procera mutant versus wild-type Micro-Tom tomato ovaries two days after anthesis without pollination

Unpollinated ovaries of the procera mutant and of wild-type Micro-Tom tomato were collected two days after anthesis. procera has a defective DELLA repressor, so gibberellin responses are constitutively active, and its ovaries can begin fruit development without pollination. Unpollinated wild-type ovaries, by contrast, remain arrested. Metabolites were measured by derivatization and gas chromatography–time-of-flight mass spectrometry.

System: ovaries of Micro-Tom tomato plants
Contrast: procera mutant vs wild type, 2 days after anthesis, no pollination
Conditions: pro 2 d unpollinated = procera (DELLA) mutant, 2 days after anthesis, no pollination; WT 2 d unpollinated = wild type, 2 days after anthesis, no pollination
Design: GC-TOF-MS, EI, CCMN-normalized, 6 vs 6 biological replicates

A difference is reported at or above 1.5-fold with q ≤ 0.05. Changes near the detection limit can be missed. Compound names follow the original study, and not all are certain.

Of 89 compounds compared, 13 were higher and 18 lower in “pro 2 d unpollinated” than in “WT 2 d unpollinated”.

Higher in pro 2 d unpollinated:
Trehalose: 74×, 6/6 agree; Homoserine: 6.2×, 6/6 agree; Glucuronic acid: 4.1×, 6/6 agree; Citric acid: 3.8×, 6/6 agree; Glycine: 3.7×, 6/6 agree; 4-Aminobutyric acid: 3.2×, 6/6 agree; Serine: 2.8×, 6/6 agree; Xylose: 2.6×, 6/6 agree; Shikimic acid: 2.3×, 6/6 agree; 3-Aminopiperidin-2-one: 2.3×, 6/6 agree; Ornithine: 2.2×, 6/6 agree; Cysteine: 1.9×, 6/6 agree; Threonic acid: 1.7×, 6/6 agree.

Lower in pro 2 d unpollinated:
Sinapic acid: 38×, 5/5 agree; Raffinose: 6.3×, 6/6 agree; Stigmasterol: 6.1×, 6/6 agree; Galactinol: 3.9×, 6/6 agree; beta-Sitosterol: 2.9×, 6/6 agree; Phenylalanine: 2.7×, 6/6 agree; alpha-Tocopherol: 2.7×, 6/6 agree; Arabinose: 2.3×, 6/6 agree; Serotonin: 2.1×, 6/6 agree; Tryptophan: 2×, 6/6 agree; Phosphoric acid: 1.8×, 6/6 agree; Tyrosine: 1.8×, 6/6 agree; Saccharic acid: 1.8×, 6/6 agree; 1,3-Diaminopropane: 1.7×, 6/6 agree; Galactonic acid: 1.7×, 6/6 agree; Nicotinic acid: 1.6×, 6/6 agree; Gluconic acid: 1.6×, 6/6 agree; Aconitic acid: 1.5×, 6/6 agree.

The pattern closely resembles what pollination produces in wild-type ovaries: trehalose, homoserine, glucuronic acid and several amino acids rise, while raffinose, galactinol and plant sterols fall. Citric acid is also higher in the mutant, in line with activation of central carbon metabolism. Very large folds, such as those for trehalose and sinapic acid, involve compounds near the detection limit in one group, so their exact size is uncertain.